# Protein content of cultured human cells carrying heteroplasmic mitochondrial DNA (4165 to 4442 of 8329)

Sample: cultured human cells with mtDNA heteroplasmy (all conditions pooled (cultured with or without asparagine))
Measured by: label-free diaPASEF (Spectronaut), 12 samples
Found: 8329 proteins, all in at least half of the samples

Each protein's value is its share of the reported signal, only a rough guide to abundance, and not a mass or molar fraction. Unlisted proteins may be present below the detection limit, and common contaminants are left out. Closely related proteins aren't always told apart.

| gene | share (ppm) | found in |
| --- | --- | --- |
| SNX18 | 27 | 12/12 |
| QRSL1 | 27 | 12/12 |
| RELCH | 27 | 12/12 |
| COL4A4 | 27 | 12/12 |
| GNA14 | 27 | 12/12 |
| SLC35A2 | 27 | 12/12 |
| LENG8 | 27 | 12/12 |
| MID1 | 27 | 12/12 |
| RRP36 | 27 | 12/12 |
| IL18 | 27 | 12/12 |
| SIAE | 27 | 12/12 |
| ZMYND8 | 27 | 12/12 |
| GUK1 | 27 | 12/12 |
| AAR2 | 27 | 12/12 |
| RAB4B | 27 | 12/12 |
| WDR44 | 27 | 12/12 |
| SIRT5 | 27 | 12/12 |
| NOL8 | 27 | 12/12 |
| TIPRL | 27 | 12/12 |
| FRAS1 | 27 | 12/12 |
| HEATR6 | 27 | 12/12 |
| TBC1D2B | 27 | 12/12 |
| NABP2 | 27 | 12/12 |
| EHBP1 | 27 | 12/12 |
| PEX6 | 27 | 12/12 |
| DPP9 | 27 | 12/12 |
| PCDHGB2 | 27 | 12/12 |
| CDC26 | 27 | 12/12 |
| RALGAPA1 | 27 | 12/12 |
| TAF4 | 27 | 12/12 |
| UTP11 | 27 | 12/12 |
| GALNT10 | 27 | 12/12 |
| MYH11 | 27 | 12/12 |
| GORASP1 | 27 | 12/12 |
| NFXL1 | 27 | 12/12 |
| PRC1 | 27 | 12/12 |
| IL6ST | 27 | 12/12 |
| MALT1 | 27 | 12/12 |
| GCSH | 27 | 12/12 |
| CAMSAP2 | 27 | 12/12 |
| RBSN | 27 | 12/12 |
| CNOT2 | 27 | 12/12 |
| KNOP1 | 27 | 12/12 |
| SF3A3 | 27 | 12/12 |
| CEMIP2 | 27 | 12/12 |
| CIAO1 | 27 | 12/12 |
| ATR | 27 | 12/12 |
| ABCA3 | 27 | 12/12 |
| PRXL2B | 27 | 12/12 |
| AHCYL1 | 27 | 12/12 |
| STX2 | 27 | 12/12 |
| FAM8A1 | 27 | 12/12 |
| TIA1 | 27 | 12/12 |
| FUNDC2 | 27 | 12/12 |
| FBXO7 | 27 | 12/12 |
| NHSL3 | 27 | 12/12 |
| PTPN14 | 27 | 12/12 |
| WRNIP1 | 27 | 12/12 |
| MTARC2 | 27 | 12/12 |
| WASF2 | 27 | 12/12 |
| NUB1 | 27 | 12/12 |
| THSD4 | 27 | 12/12 |
| CCDC93 | 27 | 12/12 |
| HDHD3 | 27 | 12/12 |
| KAT7 | 27 | 12/12 |
| SLC16A2 | 27 | 12/12 |
| ADI1 | 27 | 12/12 |
| ETFDH | 27 | 12/12 |
| OXSM | 27 | 12/12 |
| NHLRC2 | 27 | 12/12 |
| VPS25 | 27 | 12/12 |
| DVL1 | 27 | 12/12 |
| CD47 | 27 | 12/12 |
| CBLL1 | 27 | 12/12 |
| RTCA | 27 | 12/12 |
| B4DMJ8 | 27 | 12/12 |
| MTX3 | 27 | 12/12 |
| IFITM3 | 26 | 12/12 |
| VMP1 | 26 | 12/12 |
| FNBP1L | 26 | 12/12 |
| FAM120B | 26 | 12/12 |
| GNL1 | 26 | 12/12 |
| A0A384P5W4 | 26 | 12/12 |
| ENPP1 | 26 | 12/12 |
| CRIP2 | 26 | 12/12 |
| ANAPC2 | 26 | 12/12 |
| RRP9 | 26 | 12/12 |
| POMT2 | 26 | 12/12 |
| TUSC3 | 26 | 12/12 |
| PDSS2 | 26 | 12/12 |
| MRPS24 | 26 | 12/12 |
| IRF2BP1 | 26 | 12/12 |
| TEX2 | 26 | 12/12 |
| HIP1R | 26 | 12/12 |
| NDUFA3 | 26 | 12/12 |
| RAB38 | 26 | 12/12 |
| GABARAPL2 | 26 | 12/12 |
| SLC39A10 | 26 | 12/12 |
| MAGI1 | 26 | 12/12 |
| AKT1 | 26 | 12/12 |
| INTS11 | 26 | 12/12 |
| ZMYM3 | 26 | 12/12 |
| CTDSPL2 | 26 | 12/12 |
| AMIGO2 | 26 | 12/12 |
| STOM | 26 | 12/12 |
| FRMD8 | 26 | 12/12 |
| YRDC | 26 | 12/12 |
| HEATR5B | 26 | 12/12 |
| PTPN12 | 26 | 12/12 |
| POLI | 26 | 12/12 |
| SP140L | 26 | 12/12 |
| PEX13 | 26 | 12/12 |
| UTP25 | 26 | 12/12 |
| C4A | 26 | 12/12 |
| CIZ1 | 26 | 12/12 |
| INPP5A | 26 | 12/12 |
| CGB1/CGB3 | 26 | 12/12 |
| CEP44 | 26 | 12/12 |
| SLC25A30 | 26 | 12/12 |
| HERPUD1 | 26 | 12/12 |
| FXN | 26 | 12/12 |
| ARFGAP2 | 26 | 12/12 |
| EXT1 | 26 | 12/12 |
| UBLCP1 | 26 | 12/12 |
| USP16 | 26 | 12/12 |
| C6orf132 | 26 | 12/12 |
| YTHDC1 | 26 | 12/12 |
| DNAJC17 | 26 | 12/12 |
| PHKB | 26 | 12/12 |
| CHMP7 | 26 | 12/12 |
| PLD1 | 26 | 12/12 |
| GDAP1 | 26 | 12/12 |
| AGO1 | 26 | 12/12 |
| POLR2G | 26 | 12/12 |
| TAF6 | 26 | 12/12 |
| APBB1 | 26 | 12/12 |
| ADO | 26 | 11/12 |
| PARD3 | 26 | 12/12 |
| MCUB | 26 | 12/12 |
| KMT2C | 26 | 12/12 |
| MYRF | 26 | 12/12 |
| HS2ST1 | 26 | 12/12 |
| DCTN3 | 26 | 12/12 |
| BCR | 26 | 12/12 |
| DNAJB12 | 26 | 12/12 |
| HACD1 | 26 | 12/12 |
| ZNF593 | 26 | 12/12 |
| EPB41 | 26 | 12/12 |
| MPV17L2 | 26 | 12/12 |
| TRAPPC8 | 26 | 12/12 |
| ZMYM4 | 26 | 12/12 |
| STARD7 | 26 | 12/12 |
| PLEKHA6 | 26 | 12/12 |
| BCL9L | 26 | 12/12 |
| YKT6 | 26 | 12/12 |
| NLRX1 | 26 | 12/12 |
| CHD1 | 26 | 12/12 |
| PRAF2 | 26 | 12/12 |
| ABRAXAS2 | 26 | 12/12 |
| WDR89 | 26 | 12/12 |
| CLDND1 | 26 | 12/12 |
| CHMP3 | 26 | 12/12 |
| SDHC | 26 | 12/12 |
| FAT4 | 26 | 12/12 |
| MED12 | 25 | 12/12 |
| MALSU1 | 25 | 12/12 |
| PLCH1 | 25 | 12/12 |
| WDR6 | 25 | 12/12 |
| MYO5C | 25 | 12/12 |
| DDX55 | 25 | 12/12 |
| RNF169 | 25 | 12/12 |
| IFT56 | 25 | 12/12 |
| IFT20 | 25 | 12/12 |
| NT5C2 | 25 | 12/12 |
| TEFM | 25 | 12/12 |
| BSDC1 | 25 | 12/12 |
| GMPPA | 25 | 12/12 |
| CLK3 | 25 | 12/12 |
| PRR14 | 25 | 12/12 |
| PPP4R1 | 25 | 12/12 |
| VMA12 | 25 | 12/12 |
| RICTOR | 25 | 12/12 |
| SNF8 | 25 | 12/12 |
| PDCD7 | 25 | 12/12 |
| PBK | 25 | 12/12 |
| DNAJA4 | 25 | 12/12 |
| PEPD | 25 | 12/12 |
| ARMC8 | 25 | 12/12 |
| PARD3B | 25 | 12/12 |
| DUSP12 | 25 | 12/12 |
| FUNDC1 | 25 | 12/12 |
| HSPA12A | 25 | 12/12 |
| DDA1 | 25 | 12/12 |
| DDX51 | 25 | 12/12 |
| SLC16A7 | 25 | 12/12 |
| MARK3 | 25 | 12/12 |
| SH2D4A | 25 | 12/12 |
| MPV17 | 25 | 12/12 |
| THG1L | 25 | 12/12 |
| ZFHX3 | 25 | 12/12 |
| CROCC | 25 | 12/12 |
| ATRX | 25 | 12/12 |
| MAPK9 | 25 | 12/12 |
| CDK12 | 25 | 12/12 |
| AVEN | 25 | 12/12 |
| SAAL1 | 25 | 12/12 |
| COPS7B | 25 | 12/12 |
| EML3 | 25 | 12/12 |
| WDR37 | 25 | 12/12 |
| TSPAN6 | 25 | 12/12 |
| GTF2E1 | 25 | 12/12 |
| FBXL18 | 25 | 12/12 |
| SMIM12 | 25 | 12/12 |
| DUSP11 | 25 | 12/12 |
| RAB33B | 25 | 12/12 |
| MYD88 | 25 | 12/12 |
| ASDURF | 25 | 12/12 |
| C1orf198 | 25 | 12/12 |
| NSMCE1 | 25 | 12/12 |
| DENR | 25 | 12/12 |
| SPDL1 | 25 | 12/12 |
| NFKB1 | 25 | 12/12 |
| ZMYND11 | 25 | 12/12 |
| C1orf122 | 25 | 12/12 |
| PTGR3 | 25 | 12/12 |
| POLG2 | 25 | 12/12 |
| ZDHHC17 | 25 | 12/12 |
| WDR20 | 25 | 12/12 |
| ETS1 | 25 | 12/12 |
| MEMO1 | 25 | 12/12 |
| STRBP | 25 | 12/12 |
| SCO1 | 25 | 12/12 |
| HEBP2 | 25 | 12/12 |
| MRPL14 | 25 | 12/12 |
| TNFRSF10A | 25 | 12/12 |
| TKFC | 25 | 12/12 |
| TMEM184C | 25 | 12/12 |
| SLC35B3 | 25 | 12/12 |
| A8K7J6 | 25 | 12/12 |
| PARG | 25 | 12/12 |
| METTL16 | 25 | 12/12 |
| PDGFRB | 25 | 12/12 |
| UBE2G1 | 25 | 12/12 |
| QDPR | 25 | 12/12 |
| MAPRE2 | 25 | 12/12 |
| FHOD1 | 25 | 12/12 |
| CXXC1 | 25 | 12/12 |
| DAAM1 | 25 | 12/12 |
| ARMT1 | 25 | 12/12 |
| MFSD6 | 25 | 12/12 |
| USP15 | 25 | 12/12 |
| PGM2L1 | 25 | 12/12 |
| YJU2 | 25 | 12/12 |
| MLH1 | 25 | 12/12 |
| DNAJC10 | 25 | 12/12 |
| VMA22 | 25 | 12/12 |
| RFX5 | 24 | 12/12 |
| CPNE8 | 24 | 12/12 |
| GRAMD2B | 24 | 12/12 |
| DIS3L | 24 | 12/12 |
| ATOX1 | 24 | 12/12 |
| COMMD9 | 24 | 12/12 |
| VGLL4 | 24 | 12/12 |
| TAPT1 | 24 | 12/12 |
| A4UCS8 | 24 | 12/12 |
| FN3KRP | 24 | 12/12 |
| EIF4G3 | 24 | 12/12 |
| ITGA2 | 24 | 12/12 |
| MAN2A2 | 24 | 12/12 |
| TERF1 | 24 | 12/12 |
| PPM1A | 24 | 12/12 |
| BTN2A1 | 24 | 12/12 |
| POLG | 24 | 12/12 |
| COQ5 | 24 | 12/12 |
| PRPF39 | 24 | 12/12 |
| NHLRC3 | 24 | 12/12 |
| MRPL35 | 24 | 12/12 |
| PIP4P1 | 24 | 12/12 |